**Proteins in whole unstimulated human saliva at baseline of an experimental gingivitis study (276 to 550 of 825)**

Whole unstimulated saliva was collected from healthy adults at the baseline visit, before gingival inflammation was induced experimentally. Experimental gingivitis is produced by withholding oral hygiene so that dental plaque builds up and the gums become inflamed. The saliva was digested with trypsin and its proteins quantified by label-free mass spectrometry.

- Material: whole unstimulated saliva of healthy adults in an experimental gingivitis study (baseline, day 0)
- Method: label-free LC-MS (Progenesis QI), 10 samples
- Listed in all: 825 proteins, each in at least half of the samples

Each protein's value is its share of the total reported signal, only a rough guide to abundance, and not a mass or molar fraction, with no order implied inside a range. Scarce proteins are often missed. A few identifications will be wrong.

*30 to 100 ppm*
gene	name
ACTA1/ACTC1	Actin, alpha skeletal muscle
ACTN1	Alpha-actinin-1
ACTR2	Actin-related protein 2
ADH7	All-trans-retinol dehydrogenase [NAD(+)] ADH7
AGT	Angiotensinogen
AHCY/AHCYL1/AHCYL2	Adenosylhomocysteinase
AK2	Adenylate kinase 2, mitochondrial
AKR1A1	Aldo-keto reductase family 1 member A1
AKR1B10/AKR1B15	Aldo-keto reductase family 1 member B10
ALDH1A1	Aldehyde dehydrogenase 1A1
ALDH9A1	4-trimethylaminobutyraldehyde dehydrogenase
AMBP	Protein AMBP
ANXA3	Annexin A3
ARPC1B	Actin-related protein 2/3 complex subunit 1B
ARPC3	Actin-related protein 2/3 complex subunit 3
BPI	Bactericidal permeability-increasing protein
C4A	Complement C4-A
CAMP	Cathelicidin antimicrobial peptide
CAPZB	F-actin-capping protein subunit beta
CAST	Calpastatin
CDC42	Cell division control protein 42 homolog
CEACAM5/CEACAM1	Cell adhesion molecule CEACAM5
CFH	Complement factor H
CHI3L2	Chitinase-3-like protein 2
CLCA4	Calcium-activated chloride channel regulator 4
CLIC1/CLIC6/CLIC5	Chloride intracellular channel protein 1
COTL1	Coactosin-like protein
CPPED1	Serine/threonine-protein phosphatase CPPED1
CTSC	Dipeptidyl peptidase 1
CTSL	Procathepsin L
CUTA	Protein CutA
DNER	Delta and Notch-like epidermal growth factor-related receptor
DPP3	Dipeptidyl peptidase 3
EEF2	Elongation factor 2
EIF6	Eukaryotic translation initiation factor 6
EML2	Echinoderm microtubule-associated protein-like 2
FKBP1A	Peptidyl-prolyl cis-trans isomerase FKBP1A
FN1	Fibronectin
FURIN	Furin
G6PD	Glucose-6-phosphate 1-dehydrogenase
GDI1	Rab GDP dissociation inhibitor alpha
GFUS	GDP-L-fucose synthase
GM2A	Ganglioside GM2 activator
GOT2	Aspartate aminotransferase, mitochondrial
GSS	Glutathione synthetase
GSTO1	Glutathione S-transferase omega-1
H1-2	Histone H1.2
H1-4/H1-6/H1-1	Histone H1.4
H2BC26/H2BC20P	Histone H2B type 3-B
H3C1	Histone H3.1
H3C15/H3-4/H3-5	Histone H3.2
HNRNPD/HNRNPDL/HNRNPAB	Heterogeneous nuclear ribonucleoprotein D0
HSP90AA1/TRAP1/HSP90AA2P/…	Heat shock protein HSP 90-alpha
HSPA4/HSPA4L/HSPH1	Heat shock 70 kDa protein 4
HSPE1	10 kDa heat shock protein, mitochondrial
IDH1/IDH2	Isocitrate dehydrogenase [NADP] cytoplasmic
IGHV3-11	Immunoglobulin heavy variable 3-11
IGHV3-33	Immunoglobulin heavy variable 3-33
IGHV4-39	Immunoglobulin heavy variable 4-39
IGLL1	Immunoglobulin lambda-like polypeptide 1
IGLV6-57	Immunoglobulin lambda variable 6-57
IGLV7-43	Immunoglobulin lambda variable 7-43
IL1RN	Interleukin-1 receptor antagonist protein
IL36A	Interleukin-36 alpha
IL36RN	Interleukin-36 receptor antagonist protein
IQGAP1	Ras GTPase-activating-like protein IQGAP1
ITIH1	Inter-alpha-trypsin inhibitor heavy chain H1
IVL	Involucrin
KLK10	Kallikrein-10
KRT10/KRT28/KRT27/…	Keratin, type I cytoskeletal 10
KRT13	Keratin, type I cytoskeletal 13
KRT16/KRT15/KRT20	Keratin, type I cytoskeletal 16
LCN15	Lipocalin-15
LDHB	L-lactate dehydrogenase B chain
LGALS1	Galectin-1
LGALS7	Galectin-7
MELTF	Melanotransferrin
MMP8	Neutrophil collagenase
MSMB	Beta-microseminoprotein
MTPN	Myotrophin
MYL12B/MYL12A	Myosin regulatory light chain 12B
MYL6/MYL1/MYL3/…	Myosin light polypeptide 6
NEDD8	Ubiquitin-like protein NEDD8
NHERF1	Na(+)/H(+) exchange regulatory cofactor NHE-RF1
NUCB1	Nucleobindin-1
ORM2	Alpha-1-acid glycoprotein 2
PA2G4	Proliferation-associated protein 2G4
PAM	Peptidyl-glycine alpha-amidating monooxygenase
PDCD6IP	Programmed cell death 6-interacting protein
PDXK	Pyridoxal kinase
PGLS	6-phosphogluconolactonase
PGM1	Phosphoglucomutase-1
PI3	Elafin
PLIN3	Perilipin-3
PLS3	Plastin-3
PLTP	Phospholipid transfer protein
POTEJ	POTE ankyrin domain family member J
PPA1	Inorganic pyrophosphatase
PROM1	Prominin-1
PSMA2	Proteasome subunit alpha type-2
RAB11B/RAB11A	Ras-related protein Rab-11B
RAB1B/RAB4A/RAB6A/…	Ras-related protein Rab-1B
RAB7A	Ras-related protein Rab-7a
RAC1	Ras-related C3 botulinum toxin substrate 1
RAC2/RHOQ/RHOJ	Ras-related C3 botulinum toxin substrate 2
RBP4	Retinol-binding protein 4
RNASE4	Ribonuclease 4
RNASET2	Ribonuclease T2
RNPEP	Aminopeptidase B
S100A2	Protein S100-A2
S100A6	Protein S100-A6
SCGB2A1	Mammaglobin-B
SDCBP	Syntenin-1
SERPINB4	Serpin B4
SERPINC1	Antithrombin-III
SH3BGRL	Adapter SH3BGRL
SPINK7	Serine protease inhibitor Kazal-type 7
TBCA	Tubulin-specific chaperone A
TMSB10	Thymosin beta-10
TPM3/TPM1	Tropomyosin alpha-3 chain
TPT1	Translationally-controlled tumor protein
TUBA1A/TUBAL3/TUBA3E/…	Tubulin alpha-1A chain
UBA1	Ubiquitin-like modifier-activating enzyme 1
UFM1	Ubiquitin-fold modifier 1
UGP2	UTP--glucose-1-phosphate uridylyltransferase
VCL	Vinculin
VTN	Vitronectin
YWHAE	14-3-3 protein epsilon

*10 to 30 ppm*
gene	protein_name
ABRACL	Costars family protein ABRACL
ACAT2	Acetyl-CoA acetyltransferase, cytosolic
AHNAK	Neuroblast differentiation-associated protein AHNAK
ANXA6	Annexin A6
APOA2	Apolipoprotein A-II
ARG1	Arginase-1
ARPC1A	Actin-related protein 2/3 complex subunit 1A
ASAH1	Acid ceramidase
ATP6V1A	V-type proton ATPase catalytic subunit A
ATRN	Attractin
BLVRB	Flavin reductase (NADPH)
BPIFA1	BPI fold-containing family A member 1
CA1	Carbonic anhydrase 1
CALU	Calumenin
CANT1	Soluble calcium-activated nucleotidase 1
CAPNS1	Calpain small subunit 1
CAPZA2	F-actin-capping protein subunit alpha-2
CBR1	Carbonyl reductase [NADPH] 1
CD109	CD109 antigen
CD44	CD44 antigen
CD55	Complement decay-accelerating factor
CDSN	Corneodesmosin
CHI3L1	Chitinase-3-like protein 1
CHIT1	Chitotriosidase-1
COL14A1	Collagen alpha-1(XIV) chain
COL25A1	Collagen alpha-1(XXV) chain
CTSS	Cathepsin S
CTSZ	Cathepsin Z
CYCS	Cytochrome c
CYRIB/CYRIA	CYFIP-related Rac1 interactor B
DAG1	Dystroglycan 1
DSC1	Desmocollin-1
DSC3	Desmocollin-3
EEF1G	Elongation factor 1-gamma
EFHD2/EFHD1	EF-hand domain-containing protein D2
ERP29	Endoplasmic reticulum resident protein 29
ESD	S-formylglutathione hydrolase
FAM3B	Protein FAM3B
FLNA	Filamin-A
GALNT6/GALNT3	Polypeptide N-acetylgalactosaminyltransferase 6
GANAB	Neutral alpha-glucosidase AB
GFM2	Ribosome-releasing factor 2, mitochondrial
GLOD4	Glyoxalase domain-containing protein 4
GLRX	Glutaredoxin-1
GLUD1/GLUD2	Glutamate dehydrogenase 1, mitochondrial
GLUL	Glutamine synthetase
GNAI2/GNAT3/GNAO1/…	Guanine nucleotide-binding protein G(i) subunit alpha-2
GNAI3	Guanine nucleotide-binding protein G(i) subunit alpha-3
GRB2	Growth factor receptor-bound protein 2
GSR	Glutathione reductase, mitochondrial
H1-5	Histone H1.5
HBD	Hemoglobin subunit delta
HEXB	Beta-hexosaminidase subunit beta
HINT1	Adenosine 5'-monophosphoramidase HINT1
HK3	Hexokinase-3
HMGB2	High mobility group protein B2
HMGN2	Non-histone chromosomal protein HMG-17
HPR	Haptoglobin-related protein
HRG	Histidine-rich glycoprotein
HSP90AB1/HSP90AB3P/HSP90AB2P	Heat shock protein HSP 90-beta
IGKV1-17/IGKV1D-33/IGKV1-39	Immunoglobulin kappa variable 1-17
IGKV1-33	Immunoglobulin kappa variable 1-33
IGLV1-40	Immunoglobulin lambda variable 1-40
IGLV2-11	Immunoglobulin lambda variable 2-11
IGLV2-14	Immunoglobulin lambda variable 2-14
IL18	Interleukin-18
IL36G	Interleukin-36 gamma
ITGAM	Integrin alpha-M
ITGB2	Integrin beta-2
ITIH2	Inter-alpha-trypsin inhibitor heavy chain H2
ITIH4/PLK2	Inter-alpha-trypsin inhibitor heavy chain H4
ITLN1/ITLN2	Intelectin-1
KLK6	Kallikrein-6
KRT14	Keratin, type I cytoskeletal 14
KRT4	Keratin, type II cytoskeletal 4
KRT9	Keratin, type I cytoskeletal 9
LSP1	Lymphocyte-specific protein 1
LYNX1	Ly-6/neurotoxin-like protein 1
LYPLA1	Acyl-protein thioesterase 1
MNDA	Myeloid cell nuclear differentiation antigen
MSLN	Mesothelin
MUC16	Mucin-16
NAGK	N-acetyl-D-glucosamine kinase
NAPRT	Nicotinate phosphoribosyltransferase
NIT2	Omega-amidase NIT2
NUTF2	Nuclear transport factor 2
PCBP1/PCBP3/PCBP2	Poly(rC)-binding protein 1
PCMT1	Protein-L-isoaspartate(D-aspartate) O-methyltransferase
PDIA6	Protein disulfide-isomerase A6
PEPD	Xaa-Pro dipeptidase
PLG	Plasminogen
PON1/PON3	Serum paraoxonase/arylesterase 1
POTEKP	Putative beta-actin-like protein 3
PPP1CA/PPP1CC/PPP1CB	Serine/threonine-protein phosphatase PP1-alpha catalytic subunit
PRKCSH	Glucosidase 2 subunit beta
PRSS27	Serine protease 27
PSMA1	Proteasome subunit alpha type-1
PSMA3	Proteasome subunit alpha type-3
PSMA5	Proteasome subunit alpha type-5
PSMA6	Proteasome subunit alpha type-6
PSMB3	Proteasome subunit beta type-3
PSMB6	Proteasome subunit beta type-6
PSME1	Proteasome activator complex subunit 1
RAB10/RAB8A/RAB39A/…	Ras-related protein Rab-10
RAB2A/RAB2B	Ras-related protein Rab-2A
RAB3A/RAB3D/RAB3B/…	Ras-related protein Rab-3A
RAD23B/RAD23A	UV excision repair protein RAD23 homolog B
RAN	GTP-binding nuclear protein Ran
RAP1B/RAP1BL/RAP1A	Ras-related protein Rap-1b
RETN	Resistin
RNASE3	Eosinophil cationic protein
RPS12	Small ribosomal subunit protein eS12
RPSA	Small ribosomal subunit protein uS2
S100A12	Protein S100-A12
S100P	Protein S100-P
SCGB3A1	Secretoglobin family 3A member 1
SERPINB10	Serpin B10
SERPINB2	Plasminogen activator inhibitor 2
SH3BGRL2	SH3 domain-binding glutamic acid-rich-like protein 2
SPINT1	Kunitz-type protease inhibitor 1
STOM	Stomatin
SUMO2/SUMO3/SUMO4	Small ubiquitin-related modifier 2
TACSTD2	Tumor-associated calcium signal transducer 2
TFF1	Trefoil factor 1
THBS1/THBS2	Thrombospondin-1
TLN1/TLN2	Talin-1
TMPRSS11E	Transmembrane protease serine 11E
TPP1	Tripeptidyl-peptidase 1
TPPP3	Tubulin polymerization-promoting protein family member 3
TTR	Transthyretin
TUBA4A	Tubulin alpha-4A chain
TUBB/TUBB8B/TUBB4A/…	Tubulin beta chain
TYMP	Thymidine phosphorylase
UBE2D3/UBE2D2	Ubiquitin-conjugating enzyme E2 D3
UBE2L3	Ubiquitin-conjugating enzyme E2 L3
UBE2N/UBE2NL	Ubiquitin-conjugating enzyme E2 N
VCP/PEX1/KATNAL2	Transitional endoplasmic reticulum ATPase
YWHAB	14-3-3 protein beta/alpha
YWHAG	14-3-3 protein gamma

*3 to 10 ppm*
gene_name	description
CDH1	Cadherin-1
CGREF1	Cell growth regulator with EF hand domain protein 1
GALNT7	N-acetylgalactosaminyltransferase 7
GPX3	Glutathione peroxidase 3
KLK14	Kallikrein-14
NQO2	Ribosyldihydronicotinamide dehydrogenase [quinone]
TMEM132A	Transmembrane protein 132A
TWF2/TLR9	Twinfilin-2